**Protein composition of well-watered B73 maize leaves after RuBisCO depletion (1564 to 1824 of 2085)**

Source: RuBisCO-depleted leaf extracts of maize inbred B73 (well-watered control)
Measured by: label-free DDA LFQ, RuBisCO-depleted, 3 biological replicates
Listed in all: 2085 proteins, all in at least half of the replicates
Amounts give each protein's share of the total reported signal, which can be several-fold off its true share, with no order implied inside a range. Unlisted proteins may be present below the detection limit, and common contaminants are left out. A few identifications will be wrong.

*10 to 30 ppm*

| Gene or accession | Accession | Protein name |
| --- | --- | --- |
| A0A1D6DX18 | A0A1D6DX18 | UBP1-associated protein 2A |
| A0A1D6E4W8 | A0A1D6E4W8 | UPF0426 protein chloroplastic |
| A0A1D6E568 | A0A1D6E568 | AP-4 complex subunit mu |
| A0A1D6E925 | A0A1D6E925 | Anthranilate synthase homolog1 |
| A0A1D6EDK4 | A0A1D6EDK4 | Acetyl-CoA carboxylase2 |
| A0A1D6EEC1 | A0A1D6EEC1 | Putative translation elongation/initiation factor family protein |
| A0A1D6EFP8 | A0A1D6EFP8 | Fe-S cluster assembly factor HCF101 chloroplastic |
| A0A1D6EGA9 | A0A1D6EGA9 | Aconitate hydratase |
| A0A1D6ENT5 | A0A1D6ENT5 | Putative leucyl-tRNA synthetase |
| A0A1D6EUA2 | A0A1D6EUA2 | Enoyl-CoA hydratase 2 peroxisomal |
| A0A1D6EXV7 | A0A1D6EXV7 | Eukaryotic translation initiation factor 4G |
| A0A1D6F2Y7 | A0A1D6F2Y7 | Protein transport protein SEC31 homolog B |
| A0A1D6F9U7 | A0A1D6F9U7 | Valine--tRNA ligase chloroplastic/mitochondrial 2 |
| A0A1D6G7Z9 | A0A1D6G7Z9 | Sorting nexin 1 |
| A0A1D6GEW9 | A0A1D6GEW9 | Magnesium-chelatase subunit ChlD chloroplastic |
| A0A1D6GGN0 | A0A1D6GGN0 | TIP41-like family protein |
| A0A1D6GNF0 | A0A1D6GNF0 | Methionine aminopeptidase |
| A0A1D6GRK2 | A0A1D6GRK2 | CMV 1a interacting protein 1 |
| A0A1D6GXA2 | A0A1D6GXA2 | Clathrin light chain 2 |
| A0A1D6GZ86 | A0A1D6GZ86 | 3-isopropylmalate dehydratase large subunit |
| A0A1D6HIV8 | A0A1D6HIV8 | Enhancer of mRNA-decapping protein 4 |
| A0A1D6HN92 | A0A1D6HN92 | Diphosphomevalonate decarboxylase |
| A0A1D6ICM3 | A0A1D6ICM3 | Glucan endo-1,3-beta-glucosidase 3 |
| A0A1D6IGB5 | A0A1D6IGB5 | HOPM interactor 7 |
| A0A1D6IYV6 | A0A1D6IYV6 | Evolutionarily conserved C-terminal region 10 |
| A0A1D6JIT4 | A0A1D6JIT4 | Transportin-1 |
| A0A1D6JKL7 | A0A1D6JKL7 | Phosphoglucan phosphatase DSP4 chloroplastic |
| A0A1D6K7S4 | A0A1D6K7S4 | Ubiquitin domain-containing protein DSK2b |
| A0A1D6KDX1 | A0A1D6KDX1 | Diaminopimelate epimerase chloroplastic |
| A0A1D6KJ48 | A0A1D6KJ48 | Chaperone protein dnaJ 10 |
| A0A1D6KJW0 | A0A1D6KJW0 | Sulfite oxidase1 |
| A0A1D6KLS9 | A0A1D6KLS9 | 7-hydroxymethyl chlorophyll a reductase chloroplastic |
| A0A1D6L8F0 | A0A1D6L8F0 | Dihydrolipoamide acetyltransferase component of pyruvate dehydrogenase complex |
| A0A1D6LBZ9 | A0A1D6LBZ9 | Inactive protein FRIGIDA |
| A0A1D6LTK6 | A0A1D6LTK6 | Alpha-glucan water dikinase 1 chloroplastic |
| A0A1D6M2N5 | A0A1D6M2N5 | Ran-binding protein 1 homolog a |
| A0A1D6MF07 | A0A1D6MF07 | VHS domain-containing protein |
| A0A1D6MHS4 | A0A1D6MHS4 | Phosphotransferase |
| A0A1D6MLS4 | A0A1D6MLS4 | Octicosapeptide/Phox/Bem1p family protein |
| A0A1D6MQ74 | A0A1D6MQ74 | ATP-dependent Clp protease proteolytic subunit |
| A0A1D6MT58 | A0A1D6MT58 | NAD(P)-binding Rossmann-fold superfamily protein |
| A0A1D6MVW9 | A0A1D6MVW9 | p-loop containing nucleoside triphosphate hydrolase superfamily protein |
| A0A1D6MXL5 | A0A1D6MXL5 | UDP-D-apiose/UDP-D-xylose synthase 2 |
| A0A1D6MY43 | A0A1D6MY43 | Beta-glucosidase 17 |
| A0A1D6MYX6 | A0A1D6MYX6 | Beta-galactosidase 9 |
| A0A1D6N316 | A0A1D6N316 | Stearoyl-acyl-carrier-protein desaturase1 |
| A0A1D6P2Z4 | A0A1D6P2Z4 | NAD(P)-binding Rossmann-fold superfamily protein |
| A0A1D6PK79 | A0A1D6PK79 | Evolutionarily conserved C-terminal region 2 |
| A0A1D6Q5M2 | A0A1D6Q5M2 | Proteasome subunit alpha type |
| A0A1D6QA32 | A0A1D6QA32 | RNA helicase 2 |
| At3g04600 | C0PCX3 | Tryptophan--tRNA ligase cytoplasmic |
| B4F856 | B4F856 | Calcineurin-like metallo-phosphoesterase superfamily protein |
| B4FAQ2 | B4FAQ2 | Pyridoxal phosphate homeostasis protein |
| B4FB55 | B4FB55 | Ras-related protein ARA-3 |
| B4FBA4 | B4FBA4 | 9,10-9,10 carotenoid cleavage dioxygenase 1 |
| B4FBJ4 | B4FBJ4 | DUF4057 domain-containing protein |
| B4FCH2 | B4FCH2 | Histone H3 |
| B4FD81 | B4FD81 | Chaperone DnaJ-domain superfamily protein |
| B4FHK5 | B4FHK5 | NPL4 family protein |
| B4FIV1 | B4FIV1 | 2-oxoadipate dioxygenase/decarboxylase |
| B4FKH7 | B4FKH7 | Cytochrome B5 isoform D |
| B4FLA1 | B4FLA1 | Indole-3-glycerol phosphate synthase chloroplastic |
| B4FPA6 | B4FPA6 | DNA-directed RNA polymerases I, II, and III 17.1 kDa polypeptide |
| B4FQC9 | B4FQC9 | Proline iminopeptidase |
| B4FRJ3 | B4FRJ3 | Proteasome subunit beta |
| B4FSH6 | B4FSH6 | Uncharacterized protein |
| B4FSW8 | B4FSW8 | Grx_S17-glutaredoxin subgroup II |
| B4FWK0 | B4FWK0 | Eukaryotic translation initiation factor 3 subunit D |
| B4FYW7 | B4FYW7 | Nudix hydrolase 14 chloroplastic |
| B4G126 | B4G126 | Carboxypeptidase |
| B4G127 | B4G127 | 36.4 kDa proline-rich protein |
| B4G1K3 | B4G1K3 | Calcyclin-binding protein |
| B5AMJ9 | B5AMJ9 | Alpha-1,4 glucan phosphorylase |
| B6SIP0 | B6SIP0 | NHP2-like protein 1 |
| B6SNA6 | B6SNA6 | Subtilisin-chymotrypsin inhibitor CI-1B |
| B6ST57 | B6ST57 | DNA photolyase |
| B6SV32 | B6SV32 | Coatomer subunit gamma |
| B6T7J1 | B6T7J1 | DUF4057 domain-containing protein |
| B6T8Q5 | B6T8Q5 | T-complex protein 1 subunit zeta |
| B6TB21 | B6TB21 | Anamorsin homolog |
| B6TJH7 | B6TJH7 | Pyridoxal kinase |
| B6TMJ4 | B6TMJ4 | Phosphomethylpyrimidine kinase/thiamin-phosphate pyrophosphorylase |
| B6TNF1 | B6TNF1 | Calnexin homolog1 |
| B6TQW0 | B6TQW0 | Carboxypeptidase |
| B6TSP3 | B6TSP3 | Zinc finger C-x8-C-x5-C-x3-H type family protein |
| B6TW65 | B6TW65 | Beta-glucosidase |
| B6U3A0 | B6U3A0 | Glycine-rich RNA-binding protein 7 |
| B6UER1 | B6UER1 | Sm-like protein LSM2 |
| B8A372 | B8A372 | Succinate dehydrogenase [ubiquinone] flavoprotein subunit, mitochondrial |
| BZ1 | P16166 | Anthocyanidin 3-O-glucosyltransferase |
| C0HHY2 | C0HHY2 | Purple acid phosphatase |
| C0P3S3 | C0P3S3 | Calreticulin-3 |
| C0P656 | C0P656 | 50S ribosomal protein L28 chloroplastic |
| C0PE32 | C0PE32 | Endosomal targeting BRO1-like domain-containing protein |
| C0PFN4 | C0PFN4 | Glucose-6-phosphate 1-epimerase |
| C0PH85 | C0PH85 | Tubulin beta chain |
| C4J5B2 | C4J5B2 | Oxysterol-binding protein-related protein 3B |
| DAO | C0PBF8 | D-amino-acid oxidase |
| EFTS | B4FHF0 | Elongation factor Ts, mitochondrial |
| GATA | B6U151 | Glutamyl-tRNA(Gln) amidotransferase subunit A, chloroplastic/mitochondrial |
| GATB | K7U772 | Glutamyl-tRNA(Gln) amidotransferase subunit B, chloroplastic/mitochondrial |
| Hb2 | Q3S3T0 | Hemoglobin 2 |
| K7TN80 | K7TN80 | Nitrilase-like protein 2 |
| K7TSQ4 | K7TSQ4 | Carboxypeptidase |
| K7UZ87 | K7UZ87 | Translation machinery-associated protein 22 |
| K7V6Z1 | K7V6Z1 | Putative patellin family protein |
| LOC100170238 | B6TI69 | Indole-3-glycerol phosphate lyase |
| LOC100191267 | B4F874 | Acclimation of photosynthesis to environment |
| LOC100191540 | B4F957 | Glycine-rich protein |
| LOC100191549 | B4F972 | Glutamate decarboxylase |
| LOC100191748 | B4FA08 | GDSL esterase/lipase |
| LOC100191769 | B4FA32 | Peroxidase |
| LOC100192036 | B4FB27 | NAD(P)-binding Rossmann-fold superfamily protein |
| LOC100192079 | B4FB92 | GDSL esterase/lipase |
| LOC100192561 | Q5GAV4 | Pathogenesis-related thaumatin superfamily protein |
| LOC100193240 | B4FB66 | 40S ribosomal protein S5-2 |
| LOC100194305 | B4FI76 | Adenylate kinase 4 |
| LOC100216780 | B4FJP7 | Photosynthetic NDH subunit of subcomplex B 2 chloroplastic |
| LOC100216946 | B4FKM1 | Guanine nucleotide-binding protein beta subunit-like protein |
| LOC100217046 | B6STQ5 | Urease accessory protein G |
| LOC100272258 | B4FMM1 | Putative carboxylesterase 2 |
| LOC100272259 | C0HFM6 | Chaperonin CPN60-like 2 mitochondrial |
| LOC100272437 | B4FNL7 | MAP3K-like protein kinase |
| LOC100272657 | B4FPT5 | At4g15545-like C-terminal domain-containing protein |
| LOC100272867 | B4FR89 | Phosphomannomutase |
| LOC100273026 | B4FSD8 | Cytochrome b6-f complex iron-sulfur subunit |
| LOC100274448 | B4F9I1 | Alpha/beta-Hydrolases superfamily protein |
| LOC100274533 | B4G1Q5 | 50S ribosomal protein L10 chloroplastic |
| LOC100275492 | B6SU53 | Protein LURP1 |
| LOC100275927 | B6T175 | Alba DNA/RNA-binding protein |
| LOC100276768 | B6THW0 | XS domain containing protein expressed |
| LOC100277322 | B6TSX9 | Rubisco accumulation factor2 |
| LOC100280533 | B6SHR9 | PVR3-like protein |
| LOC100280914 | B6SPB2 | Flavoprotein wrbA |
| LOC100281329 | B6SST7 | 50S ribosomal protein L5 |
| LOC100281909 | B6T026 | Cortical cell-delineating protein |
| LOC100282318 | A0A1D6N0U0 | NADPH:quinone oxidoreductase |
| LOC100282330 | B4FTW5 | 60S ribosomal protein L7-1 |
| LOC100282734 | B6TAV8 | Ribosome recycling factor |
| LOC100282867 | B6TC68 | Peroxisomal biogenesis factor 19 |
| LOC100283096 | B6SS42 | Reticulon-like protein |
| LOC100283140 | B4FT23 | 14-3-3-like protein GF14 nu |
| LOC100283609 | A0A1D6JZ58 | Rhodanese-like family protein |
| LOC100283920 | B6TN48 | 3-hydroxyisobutyryl-CoA hydrolase-like protein 5 |
| LOC100284665 | B6TW83 | Glucan endo-1,3-beta-glucosidase 6 |
| LOC100284797 | B4G0U5 | Pectin lyase-like superfamily protein |
| LOC100285458 | B6U534 | Photosystem I reaction center subunit V |
| LOC100286112 | A0A1D6EB42 | Structural molecule |
| LOC100382091 | C0P488 | Polyadenylate-binding protein RBP45C |
| LOC100502310 | B6UB52 | Cysteine synthase |
| LOC103504712 | B6SYW4 | Histone H2A |
| LOC103633108 | A0A1D6IA78 | Uncharacterized protein |
| LOC103634961 | K7UZF0 | Peptide-N4-(N-acetyl-beta-glucosaminyl)asparagine amidase A protein |
| LOC103654949 | K7UST5 | 22.0 kDa heat shock protein |
| LOC541991 | B8A3K0 | Glutathione transferase6 |
| LOC542088 | B7ZZY5 | Aspartyl protease APCB1 |
| LOC542251 | C4J477 | Dehydrin3 |
| LOC542328 | A0A1D6H2R4 | Vacuolar H+-translocating inorganic pyrophosphatase |
| LOX11 | Q06XS2 | Lipoxygenase |
| LSM3 | B4FPJ2 | U6 snRNA-associated Sm-like protein LSm3 |
| O80413 | O80413 | Mitochondrial phosphate transporter1 |
| pdc3 | Q8S4W9 | Pyruvate decarboxylase |
| PNSL1 | A0A1D6JYG6 | Photosynthetic NDH subunit of lumenal location 1 chloroplastic |
| POX2_1 | A0A1D6K864 | Proline dehydrogenase |
| PP2C28 | B6U2F2 | 2C-type protein phosphatase protein |
| Q41898 | Q41898 | ATP synthase subunit epsilon, mitochondrial |
| rel2 | E0XCP4 | Ramosa 1 enhancer locus 2 |
| rpl2-A | P17788 | Large ribosomal subunit protein uL2cz/uL2cy |
| RPL30 | O48558 | Large ribosomal subunit protein eL30 |
| rps7-A | P12339 | Small ribosomal subunit protein uS7cz/uS7cy |
| TATB | O48950 | Sec-independent protein translocase protein TATB, chloroplastic |
| vdac2 | Q9SPD7 | Outer mitochondrial membrane protein porin |
| ZEAMMB73_Zm00001d002006 | A0A1D6DVJ7 | Plasma membrane ATPase |
| ZEAMMB73_Zm00001d002105 | B4FVD6 | V-type proton ATPase subunit D |
| ZEAMMB73_Zm00001d002384 | B6TKH9 | PAP fibrillin family protein |
| ZEAMMB73_Zm00001d003265 | A0A1D6E839 | Topoisomerase-like protein |
| ZEAMMB73_Zm00001d003430 | A0A1D6E966 | Tyrosine--tRNA ligase |
| ZEAMMB73_Zm00001d003974 | A0A1D6ECS1 | Phosphoenolpyruvate carboxylase family protein |
| ZEAMMB73_Zm00001d004768 | A0A1D6EHE0 | Glycosyl hydrolase superfamily protein |
| ZEAMMB73_Zm00001d007378 | A0A1D6F5S6 | UDP-glycosyltransferase 73D1 |
| ZEAMMB73_Zm00001d008736 | K7UQQ8 | Monothiol glutaredoxin-S15 mitochondrial |
| ZEAMMB73_Zm00001d009943 | B6SK48 | Late embryogeneis abundant protein |
| ZEAMMB73_Zm00001d010172 | K7V367 | Fructose-16-bisphosphatase cytosolic |
| ZEAMMB73_Zm00001d010240 | A0A1D6FQ16 | Alpha/beta-Hydrolases superfamily protein |
| ZEAMMB73_Zm00001d010535 | A0A1D6FRQ8 | Riboflavin biosynthesis protein ribAB |
| ZEAMMB73_Zm00001d011125 | K7V2N6 | Putative USP family protein |
| ZEAMMB73_Zm00001d011349 | B6TQC0 | 3-N-debenzoyl-2-deoxytaxol N-benzoyltransferase |
| ZEAMMB73_Zm00001d011526 | B6TFE4 | Ribokinase |
| ZEAMMB73_Zm00001d013184 | A0A096QB26 | Thiol disulfide interchange protein txlA |
| ZEAMMB73_Zm00001d013522 | C0PDS6 | 14-dihydroxy-2-naphthoyl-CoA thioesterase 1 |
| ZEAMMB73_Zm00001d014366 | B6ST56 | L-ascorbate oxidase |
| ZEAMMB73_Zm00001d014530 | A0A1D6GU17 | Phenolic glucoside malonyltransferase 1 |
| ZEAMMB73_Zm00001d014820 | A0A1D6GWL6 | GDSL esterase/lipase |
| ZEAMMB73_Zm00001d014887 | A0A096QRL3 | Nana plant2 |
| ZEAMMB73_Zm00001d015992 | A0A1D6H4X4 | Uncharacterized protein |
| ZEAMMB73_Zm00001d016708 | P49174 | Beta-fructofuranosidase, cell wall isozyme |
| ZEAMMB73_Zm00001d017347 | A0A1D6HE81 | SufE-like protein 1 chloroplastic/mitochondrial |
| ZEAMMB73_Zm00001d018145 | A0A1D6HL34 | Presequence protease 2 chloroplastic/mitochondrial |
| ZEAMMB73_Zm00001d018432 | A0A1D6HNW7 | SAP-like protein BP-73 |
| ZEAMMB73_Zm00001d019221 | A0A1D6HW85 | Nitrile-specifier protein 1 |
| ZEAMMB73_Zm00001d019282 | A0A1D6HWL6 | Pectin lyase-like superfamily protein |
| ZEAMMB73_Zm00001d019454 | A0A1D6HXK1 | PGR5-like protein 1B chloroplastic |
| ZEAMMB73_Zm00001d019567 | A0A1D6HYS3 | Phosphoglucosamine mutase family protein |
| ZEAMMB73_Zm00001d022085 | C0P439 | UDP-arabinopyranose mutase 3 |
| ZEAMMB73_Zm00001d022277 | A0A1D6IKV5 | TolB protein-related |
| ZEAMMB73_Zm00001d022327 | B6TKK2 | Gibberellin receptor GID1L2 |
| ZEAMMB73_Zm00001d022421 | B4FUK7 | Hydroxyproline-rich glycoprotein family protein |
| ZEAMMB73_Zm00001d022510 | A0A1D6INP6 | 4-alpha-glucanotransferase DPE2 |
| ZEAMMB73_Zm00001d022630 | B6SSH9 | Extracellular ribonuclease LE |
| ZEAMMB73_Zm00001d023445 | B4FW43 | mRNA-decapping enzyme-like protein |
| ZEAMMB73_Zm00001d023652 | K7TFA7 | Putative oxidoreductase, aldo/keto reductase family protein |
| ZEAMMB73_Zm00001d023813 | A0A1D6IW31 | Polygalacturonase |
| ZEAMMB73_Zm00001d024379 | B4FTH5 | Xyloglucan endotransglucosylase/hydrolase |
| ZEAMMB73_Zm00001d025047 | C4J9K0 | APx3-Peroxisomal Ascorbate Peroxidase |
| ZEAMMB73_Zm00001d026649 | A0A1D6JIH7 | Opaque endosperm7 |
| ZEAMMB73_Zm00001d027518 | A0A1D6JMT9 | Signal recognition particle 43 kDa protein chloroplastic |
| ZEAMMB73_Zm00001d027525 | C0P3M6 | Basic endochitinase B |
| ZEAMMB73_Zm00001d028172 | A0A1D6JSI0 | Amine oxidase domain-containing protein |
| ZEAMMB73_Zm00001d028450 | C0PAV3 | Ubiquitin-fold modifier-conjugating enzyme 1 |
| ZEAMMB73_Zm00001d029393 | B4FCQ4 | Cytochrome c oxidase subunit 6b-1 |
| ZEAMMB73_Zm00001d029604 | B6TU39 | Peroxidase |
| ZEAMMB73_Zm00001d029809 | A0A1D6K7W1 | DUF3783 domain protein |
| ZEAMMB73_Zm00001d030223 | A0A1D6KB09 | ATP binding protein |
| ZEAMMB73_Zm00001d032775 | B6T1D2 | Eukaryotic translation initiation factor 4E-2 |
| ZEAMMB73_Zm00001d033421 | A0A1D6KYW8 | Deoxyuridine 5-triphosphate nucleotidohydrolase |
| ZEAMMB73_Zm00001d034338 | A0A1D6L6Q7 | Deoxyribodipyrimidine photolyase |
| ZEAMMB73_Zm00001d034371 | A0A1D6L6Z4 | Nuclear pore complex protein NUP1 |
| ZEAMMB73_Zm00001d034853 | A0A1D6LBY3 | Uncharacterized protein |
| ZEAMMB73_Zm00001d036401 | A0A1D6LMW9 | Endoplasmin-like protein |
| ZEAMMB73_Zm00001d036756 | A0A1D6LQX4 | Proteasome subunit beta type |
| ZEAMMB73_Zm00001d038047 | A0A1D6M2W3 | Heavy metal transport/detoxification superfamily protein |
| ZEAMMB73_Zm00001d038057 | B6SND3 | Acyl carrier protein |
| ZEAMMB73_Zm00001d038192 | A0A1D6M4E0 | Glutathione transferase41 |
| ZEAMMB73_Zm00001d038607 | B6T5A5 | Allyl alcohol dehydrogenase-like protein |
| ZEAMMB73_Zm00001d039142 | A0A1D6MDU8 | Solanesyl diphosphate synthase 2 chloroplastic |
| ZEAMMB73_Zm00001d039146 | A0A1D6MDV5 | Carboxypeptidase |
| ZEAMMB73_Zm00001d039273 | B4FSU4 | SOUL heme-binding family protein |
| ZEAMMB73_Zm00001d039768 | A0A1D6ML13 | Acyl-coenzyme A oxidase 4 peroxisomal |
| ZEAMMB73_Zm00001d040555 | A0A1D6MRA8 | Zea CEFD homolog1 |
| ZEAMMB73_Zm00001d040686 | A0A1D6MS70 | Protein translocase subunit SECA1 chloroplastic |
| ZEAMMB73_Zm00001d042388 | A0A1D6N3E7 | DUF538 family protein |
| ZEAMMB73_Zm00001d042555 | A0A1D6N563 | Zinc-binding dehydrogenase family protein |
| ZEAMMB73_Zm00001d042884 | A0A1D6N7A4 | Acyl-coenzyme A oxidase |
| ZEAMMB73_Zm00001d043045 | B6SY86 | GATA-type transcription activator N-terminal domain-containing protein |
| ZEAMMB73_Zm00001d043261 | A0A1D6N9T5 | Universal stress protein PHOS34 |
| ZEAMMB73_Zm00001d043601 | A0A1D6NDJ4 | Malic enzyme |
| ZEAMMB73_Zm00001d043795 | A0A1D6NEY9 | Glutathione S-transferase GSTU6 |
| ZEAMMB73_Zm00001d044103 | C4J093 | Adenylate kinase 4 |
| ZEAMMB73_Zm00001d044288 | C0PJN3 | Alpha/beta-Hydrolases superfamily protein |
| ZEAMMB73_Zm00001d045302 | A0A1D6NV48 | Zea nodulation homolog1 |
| ZEAMMB73_Zm00001d045577 | C4JBF5 | 60S ribosomal protein L9-1 |
| ZEAMMB73_Zm00001d045669 | A0A1D6NY72 | Acylphosphatase |
| ZEAMMB73_Zm00001d046120 | A0A1D6P0Y1 | Uncharacterized protein |
| ZEAMMB73_Zm00001d046322 | K7VE94 | Putative FAD-binding Berberine family protein |
| ZEAMMB73_Zm00001d047500 | K7VZN8 | 60S ribosomal protein L22-2 |
| ZEAMMB73_Zm00001d048053 | K7WFR7 | Putative inactive receptor kinase |
| ZEAMMB73_Zm00001d048102 | A0A1D6PHI2 | Peptidase beta subunit |
| ZEAMMB73_Zm00001d048514 | K7VM84 | Folylpolyglutamate synthase |
| ZEAMMB73_Zm00001d050173 | A0A1D6Q078 | Uncharacterized protein |
| ZEAMMB73_Zm00001d051563 | C4IZ94 | Ornithine carbamoyltransferase chloroplastic |
| ZmNAS3 | Q8LT22 | Nicotianamine synthase 3 |